**Rattus norvegicus Arid2 – AT-rich interactive domain-containing protein 2**

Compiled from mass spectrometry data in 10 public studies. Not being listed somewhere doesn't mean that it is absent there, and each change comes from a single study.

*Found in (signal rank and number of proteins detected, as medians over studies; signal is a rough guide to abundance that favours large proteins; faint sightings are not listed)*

  thymus: no. 690 of 3800 (1 study)
  heart primordium: no. 2100 of 7200 (1 study)
  primitive heart tube: no. 2400 of 7100 (1 study)
  spermatocytes: no. 2600 of 4300 (1 study)
  atrial cardiomyocytes: no. 2800 of 4400 (1 study)
  testis: no. 3200 of 5600 (1 study)
  kidney: no. 3700 of 7600 (2 studies, 2700 to 4800)
  lung: no. 3800 of 7600 (2 studies, 3200 to 4300)
  R28 cells: no. 2800 of 4200 (1 study)
  INS-1E cells: no. 4700 of 10000 (1 study)

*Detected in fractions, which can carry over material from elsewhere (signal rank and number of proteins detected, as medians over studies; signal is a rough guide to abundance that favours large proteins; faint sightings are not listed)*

  INS-1E cells, nucleus: no. 1800 of 9300 (1 study)

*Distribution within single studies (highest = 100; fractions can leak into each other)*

  fractions of INS-1E cells: nucleus 100, membranes 24, whole 19, cytoplasm 3

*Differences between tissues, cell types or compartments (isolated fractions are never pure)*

  Rattus norvegicus INS-1E cells | cytoplasm vs total lysate | 9.4-fold lower (n=3)
  Rattus norvegicus INS-1E cells | nucleus vs total lysate | 4.9-fold higher (n=3)